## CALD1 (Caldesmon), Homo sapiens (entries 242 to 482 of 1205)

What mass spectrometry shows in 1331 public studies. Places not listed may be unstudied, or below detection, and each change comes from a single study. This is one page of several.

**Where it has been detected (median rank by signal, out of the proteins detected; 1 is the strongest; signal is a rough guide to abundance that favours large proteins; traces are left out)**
iPSC-derived neural stem cells [no. 220 of 1500 (1 study)]
lung [no. 310 of 3100 (11 studies, middle half 170 to 460)]
NCI-H1975 cells [no. 420 of 5500 (2 studies, 400 to 440)]
BJ fibroblasts [no. 280 of 2500 (1 study)]
OVCAR-3 cells [no. 490 of 7300 (3 studies, 470 to 870)]
breast tumor [no. 320 of 3100 (8 studies, middle half 220 to 560)]
aortic endothelial cells [no. 460 of 6100 (2 studies, 150 to 770)]
SW1990 cells [no. 500 of 7000 (1 study)]
temporal artery [no. 400 of 4200 (1 study)]
SW480 and SW620 cells [no. 380 of 3700 (1 study)]
N/TERT keratinocytes [no. 430 of 4700 (1 study)]
lymph node [no. 280 of 2000 (1 study)]
embryonic stem cells [no. 530 of 7100 (6 studies, 260 to 1100)]
EA.hy926 cells [no. 560 of 7900 (2 studies, 330 to 790)]
pheochromocytoma cells [no. 380 of 3600 (1 study)]
duodenum [no. 230 of 1300 (2 studies, 120 to 350)]
LNCaP AI cells [no. 530 of 6700 (1 study)]
NIH:OVCAR-3 cells [no. 450 of 4900 (1 study)]
HFF cells infected with parasites (Toxoplasma gondii with Homo sapiens) [no. 410 of 4000 (1 study)]
hESC-derived organoids [no. 550 of 7200 (1 study)]
CHME3 cells [no. 410 of 3800 (1 study)]
Huh7 cells (Homo sapiens with Poliovirus) [no. 280 of 1800 (1 study)]
SUM159PT cells [no. 500 of 5600 (6 studies, 150 to 1400)]
trophoblast stem cells [no. 480 of 5200 (2 studies, 300 to 670)]
leukocytes [no. 200 of 880 (1 study)]
liver endothelial cells [no. 620 of 8400 (1 study)]
H9 embryonic stem cells [no. 460 of 4600 (1 study)]
glioblastoma stem cells [no. 370 of 2900 (2 studies, 180 to 560)]
kidney [no. 360 of 2700 (8 studies, middle half 270 to 490)]
endothelial colony forming cells [no. 630 of 8300 (1 study)]
A549 cells (Homo sapiens with Human adenovirus C serotype 5) [no. 520 of 5600 (1 study)]
DKFZ-BT66 cells [no. 520 of 5700 (1 study)]
MO3.13 cells [no. 280 of 1600 (3 studies, 200 to 910)]
ascending colon [no. 330 of 2300 (1 study)]
ovarian clear cell carcinoma cells [no. 550 of 6100 (1 study)]
placenta [no. 280 of 1600 (3 studies, 220 to 590)]
NT2 cells [no. 560 of 6100 (2 studies, 180 to 940)]
Burkitt lymphoma tumor [no. 500 of 4900 (1 study)]
differentiated neural progenitor cells [no. 560 of 5900 (1 study)]
A549 cells (Homo sapiens with Simian adenovirus Y25 with Severe acute respiratory syndrome coronavirus 2) [no. 580 of 6400 (1 study)]
stem cell-derived cerebral organoids [no. 540 of 5600 (1 study)]
PNT1A cells [no. 530 of 5300 (1 study)]
bile duct [no. 380 of 2800 (2 studies, 160 to 610)]
iPSC-derived cardiomyocyte differentiation culture [no. 480 of 4400 (1 study)]
induced pluripotent stem cells [no. 620 of 7000 (20 studies, middle half 400 to 840)]
RPE1 cells [no. 410 of 3000 (6 studies, 140 to 710)]
subcutaneous adipose tissue [no. 420 of 3100 (4 studies, 190 to 1000)]
mammary gland [no. 240 of 950 (1 study)]
dorsolateral prefrontal cortex [no. 410 of 2800 (1 study)]
QH cells [no. 460 of 3500 (1 study)]
1321N1 cells [no. 800 of 11000 (1 study)]
thyroid gland [no. 490 of 4000 (3 studies, 410 to 550)]
293T cells [no. 670 of 7600 (1 study)]
H1975 cells [no. 430 of 3000 (1 study)]
mature scar [no. 290 of 1400 (1 study)]
OVCAR-8 cells [no. 610 of 6000 (3 studies, 290 to 1200)]
ReN-derived astrocytes [no. 380 of 2300 (1 study)]
SK-MEL-239 cells [no. 540 of 4700 (1 study)]
pancreatic duct-like organoids [no. 570 of 5200 (2 studies, 290 to 850)]
cardiac endothelial cells [no. 730 of 8400 (1 study)]
skin [no. 450 of 3200 (10 studies, middle half 300 to 760)]
H4 cells [no. 570 of 5100 (1 study)]
keratinocytes [no. 500 of 4000 (5 studies, 25 to 550)]
293T cells (Homo sapiens with Severe acute respiratory syndrome coronavirus 2) [no. 700 of 7600 (1 study)]
tubulointerstitium [no. 290 of 1300 (1 study)]
UPMD2 cells [no. 450 of 3200 (1 study)]
endothelial cells [no. 420 of 2700 (2 studies, 140 to 700)]
SK-MEL-2 cells [no. 660 of 6600 (1 study)]
peritoneum [no. 150 of 320 (1 study)]
jaw bone [no. 110 of 190 (1 study)]
Caco-2 cells (Homo sapiens with Severe acute respiratory syndrome coronavirus 2) [no. 590 of 5100 (4 studies, 240 to 1900)]
lung endothelial cells [no. 760 of 8500 (1 study)]
HSMM-C3 cells [no. 530 of 4100 (1 study)]
dermal interstitial fluid [no. 300 of 1300 (1 study)]
A549 cells [no. 650 of 6200 (32 studies, middle half 540 to 1000)]
NCI-H1650 cells [no. 480 of 3300 (1 study)]
liver [no. 570 of 4700 (21 studies, middle half 460 to 970)]
SH-SY5Y cells [no. 720 of 7300 (14 studies, middle half 620 to 910)]
OMM2.5 cells [no. 490 of 3400 (1 study)]
anus [no. 430 of 2600 (1 study)]
HT-1080 cells [no. 600 of 5000 (5 studies, 430 to 860)]
kidney organoids [no. 530 of 3800 (2 studies, 340 to 720)]
LN-229 cells [no. 380 of 2000 (2 studies, 200 to 560)]
LPS141 cells [no. 700 of 6600 (1 study)]
hepatocyte spheroids [no. 480 of 3200 (3 studies, 370 to 790)]
tumor interstitial fluid [no. 410 of 2200 (1 study)]
IMR-90 cells [no. 750 of 7500 (1 study)]
SKOV3-IP1 cells [no. 690 of 6300 (1 study)]
liver spheroids [no. 530 of 3700 (2 studies, 230 to 830)]
stem cell-derived cardiomyocyte aggregates [no. 550 of 4000 (1 study)]
A549 cells (Homo sapiens with Influenza A virus) [no. 740 of 7100 (4 studies, 470 to 1500)]
HBEC3-KT cells [no. 600 of 4600 (1 study)]
glioma stem cells [no. 740 of 7000 (3 studies, 540 to 1400)]
dermis [no. 370 of 1800 (2 studies, 190 to 560)]
HFE cells [no. 360 of 1700 (1 study)]
choroid plexus organoids [no. 710 of 6300 (1 study)]
Huh7 cells (Homo sapiens with Zika virus) [no. 380 of 1800 (1 study)]
placenta barrier model [no. 750 of 7000 (1 study)]
RD cells [no. 790 of 7700 (2 studies, 680 to 900)]
U2OS cells [no. 630 of 4800 (20 studies, middle half 470 to 860)]
BT-20 cells [no. 700 of 6000 (2 studies, 320 to 1100)]
melanoma [no. 780 of 7300 (3 studies, 370 to 1300)]
brain endothelial cells [no. 840 of 8500 (1 study)]
breast [no. 440 of 2300 (6 studies, 100 to 1300)]
trophectoderm-like cells [no. 860 of 8600 (1 study)]
iPSC-derived cardiomyocytes [no. 630 of 4600 (8 studies, middle half 340 to 1100)]
skin tumor [no. 750 of 6500 (1 study)]
proximal colon [no. 370 of 1600 (1 study)]
NCI-H1568 cells [no. 800 of 7200 (1 study)]
inner annulus fibrosus [no. 290 of 970 (1 study)]
Ishikawa cells [no. 690 of 5400 (2 studies, 460 to 930)]
medulloblastoma [no. 840 of 7700 (2 studies, 700 to 980)]
gastric tumor tissue immune cells [no. 390 of 1600 (1 study)]
pleura [no. 720 of 5500 (1 study)]
HK-2 cells [no. 660 of 4600 (2 studies, 210 to 1100)]
distal colon [no. 390 of 1600 (1 study)]
interventricular septum [no. 720 of 5400 (1 study)]
kidney endothelial cells [no. 910 of 8500 (1 study)]
MDA-MB-468 cells [no. 740 of 5600 (5 studies, 480 to 3300)]
BEAS-2B cells [no. 710 of 5100 (2 studies, 410 to 1000)]
A2780 cells [no. 780 of 6100 (4 studies, 370 to 1100)]
dental pulp [no. 300 of 870 (1 study)]
A549-hACE2 cells [no. 820 of 6700 (1 study)]
A549-hACE2 cells (Homo sapiens with Severe acute respiratory syndrome coronavirus 2) [no. 830 of 6700 (1 study)]
colorectal adenoma [no. 730 of 5200 (2 studies, 680 to 780)]
Expi293F cells [no. 590 of 3400 (1 study)]
endometrium [no. 640 of 4000 (1 study)]
chorionic villi [no. 350 of 1100 (2 studies, 200 to 490)]
MCF10A cells [no. 690 of 4500 (10 studies, middle half 440 to 850)]
granulosa cells [no. 660 of 4000 (4 studies, 510 to 1100)]
abdominal aorta [no. 260 of 600 (1 study)]
SU.86.86 cells [no. 930 of 7900 (1 study)]
A1847 cells [no. 700 of 4400 (1 study)]
1411H cells [no. 480 of 2100 (1 study)]
articular chondrocytes [no. 670 of 4000 (2 studies, 68 to 1300)]
NCI-H292 cells [no. 830 of 6000 (1 study)]
T24 cells [no. 810 of 5700 (3 studies, 450 to 1000)]
gingival epithelial cells [no. 360 of 1100 (1 study)]
dermal microvascular endothelial cells [no. 880 of 6700 (2 studies, 190 to 1600)]
meningioma [no. 350 of 1100 (3 studies, 250 to 500)]
triple-negative breast cancer cells [no. 520 of 2300 (1 study)]
2102Ep cells [no. 620 of 3200 (1 study)]
HEK293A cells [no. 720 of 4400 (1 study)]
right ventricle myocardium [no. 560 of 2600 (1 study)]
NB1 cells [no. 1000 of 8300 (2 studies, 820 to 1200)]
BxPC-3 cells [no. 640 of 3300 (3 studies, 630 to 660)]
cerebral organoids [no. 810 of 5400 (9 studies, middle half 710 to 1200)]
ECRF24 cells [no. 640 of 3300 (1 study)]
medulloblastoma tumor [no. 1000 of 8300 (1 study)]
NLF cells [no. 670 of 3600 (1 study)]
gingiva [no. 420 of 1400 (1 study)]
U-87 MG cells [no. 810 of 5200 (4 studies, 200 to 1500)]
LGG275 astrocytoma cells [no. 820 of 5300 (1 study)]
NT2-D1 cells [no. 780 of 4800 (1 study)]
WM-266-4 cells [no. 560 of 2500 (1 study)]
OVSAHO cells [no. 800 of 5000 (1 study)]
bladder cancer cell lines [no. 790 of 4900 (1 study)]
RH36 cells [no. 740 of 4300 (1 study)]
iPS cells [no. 660 of 3400 (5 studies, 290 to 780)]
left ventricle [no. 810 of 5000 (5 studies, 390 to 920)]
intestine [no. 560 of 2400 (2 studies, 36 to 1100)]
hepatocytes [no. 680 of 3500 (7 studies, 560 to 1000)]
Huh-7 Lunet cells [no. 600 of 2700 (1 study)]
CaOV3 cells [no. 820 of 5000 (1 study)]
primary hepatocytes [no. 810 of 4900 (3 studies, 800 to 1000)]
sonicate fluid [no. 500 of 1900 (2 studies, 340 to 650)]
outer annulus fibrosus [no. 450 of 1500 (1 study)]
alveoli [no. 430 of 1400 (1 study)]
A549 cells (Homo sapiens with Severe acute respiratory syndrome coronavirus 2) [no. 740 of 4100 (4 studies, 380 to 1200)]
terminal ileum [no. 450 of 1500 (1 study)]
iPSC-derived cardioids [no. 790 of 4600 (1 study)]
intrahepatic cholangiocarcinoma cell lines [no. 600 of 2700 (1 study)]
telencephalic organoids [no. 900 of 5900 (1 study)]
SK-N-BE(2) cells [no. 950 of 6600 (2 studies, 760 to 1100)]
SF188 cells [no. 620 of 2800 (1 study)]
SK-OV-3 cells [no. 790 of 4400 (4 studies, 290 to 1600)]
Merkel cell carcinoma xenograft tumor (Homo sapiens with Mus musculus) [no. 1200 of 11000 (1 study)]
epiretinal membrane [no. 410 of 1200 (1 study)]
MDA-MB-436 cells [no. 480 of 1600 (1 study)]
pancreatic stellate cells [no. 620 of 2600 (2 studies, 3 to 1200)]
N/TERT-1 keratinocytes [no. 1000 of 6900 (1 study)]
skull [no. 780 of 4200 (2 studies, 680 to 890)]
lung alveoli [no. 500 of 1700 (1 study)]
iPSC-derived midbrain progenitor cells [no. 990 of 6700 (1 study)]
iPSC-derived neural stem cells (Homo sapiens with Dengue virus) [no. 470 of 1500 (1 study)]
NCI-H23 cells [no. 900 of 5400 (2 studies, 860 to 940)]
epidermis of skin equivalent [no. 750 of 3700 (1 study)]
adrenal medulla [no. 620 of 2400 (1 study)]
differentiated neurons [no. 720 of 3200 (1 study)]
neural retina [no. 360 of 810 (1 study)]
naive pluripotent stem cells [no. 840 of 4300 (1 study)]
tumor pericytes [no. 960 of 5600 (1 study)]
HCC38 cells [no. 400 of 960 (1 study)]
blood plasma [no. 370 of 820 (4 studies, 48 to 670)]
AGS cells [no. 950 of 5300 (3 studies, 890 to 1200)]
adipocytes [no. 810 of 3700 (2 studies, 250 to 1400)]
transplanted colon organoids [no. 910 of 4700 (1 study)]
92-1 cells [no. 720 of 2900 (1 study)]
Huh7 cells (Homo sapiens with Dengue virus) [no. 580 of 1800 (1 study)]
Huh1 cells [no. 1000 of 5900 (2 studies, 990 to 1100)]
UPMM2 cells [no. 750 of 3000 (1 study)]
amniotic fluid cells [no. 650 of 2200 (2 studies, 320 to 980)]
Patu-T cells [no. 730 of 2800 (1 study)]
MDA-MB-231 cells [no. 930 of 4500 (35 studies, middle half 650 to 1200)]
Caki-1 cells [no. 730 of 2800 (2 studies, 680 to 780)]
HepG2 cells [no. 1100 of 6000 (20 studies, middle half 840 to 1400)]
SiHa cells (Homo sapiens with Human papillomavirus type 16) [no. 880 of 3900 (1 study)]
iPSC-derived podocytes [no. 820 of 3400 (1 study)]
stem cell-derived islets [no. 970 of 4700 (1 study)]
CuFi-5 cells [no. 860 of 3700 (1 study)]
HAP1 cells [no. 1200 of 7000 (12 studies, middle half 660 to 1700)]
patient-derived glioblastoma cells [no. 910 of 4100 (1 study)]
A549 cells (Homo sapiens with Influenza B virus) [no. 1000 of 5300 (1 study)]
prostate tumor orthograft (Homo sapiens with Mus musculus) [no. 790 of 3000 (1 study)]
prostate tumor xenograft [no. 570 of 1500 (1 study)]
SaOS-2 cells [no. 1200 of 7000 (1 study)]
uterine fluid [no. 720 of 2400 (1 study)]
A549-ACE2 cells (Homo sapiens with Severe acute respiratory syndrome-related coronavirus) [no. 1100 of 5700 (1 study)]
nucleus pulposus [no. 430 of 830 (1 study)]
A549-ACE2 cells (Homo sapiens with Severe acute respiratory syndrome coronavirus 2) [no. 1100 of 5700 (3 studies, 210 to 1300)]
HGEK-16 gingival keratinocytes [no. 830 of 3100 (1 study)]
Hs 766T cells [no. 780 of 2700 (1 study)]
thrombus [no. 630 of 1800 (2 studies, 570 to 690)]
epithelial cells [no. 800 of 2900 (1 study)]
heart [no. 790 of 2800 (5 studies, 700 to 1200)]
A549-ACE2 cells [no. 1100 of 5700 (3 studies, 210 to 1300)]
tonsil [no. 910 of 3600 (2 studies, 470 to 1300)]
myospheres [no. 760 of 2500 (1 study)]
neuroblastoma cells [no. 610 of 1600 (3 studies, 180 to 740)]
JHOC-5 cells [no. 1300 of 6900 (2 studies, 1000 to 1500)]
PEO1 cells [no. 1200 of 6300 (1 study)]
A375 cells [no. 1200 of 5800 (15 studies, middle half 950 to 1400)]
HGEK-16 gingival keratinocytes (Homo sapiens with Aggregatibacter aphrophilus) [no. 900 of 3300 (1 study)]
breast cell lines [no. 760 of 2300 (1 study)]
proximal tubular epithelial cells [no. 1300 of 6400 (1 study)]
LM2 cells [no. 1400 of 7400 (1 study)]
LM3 cells [no. 1100 of 5300 (1 study)]
HGEK-16 gingival keratinocytes (Homo sapiens with Aggregatibacter aphrophilus with Aggregatibacter actinomycetemcomitans) [no. 910 of 3300 (1 study)]
cerebral thrombus [no. 360 of 530 (1 study)]
LN-18 cells [no. 750 of 2300 (1 study)]
Caco-2 cells [no. 1100 of 5200 (5 studies, 240 to 2800)]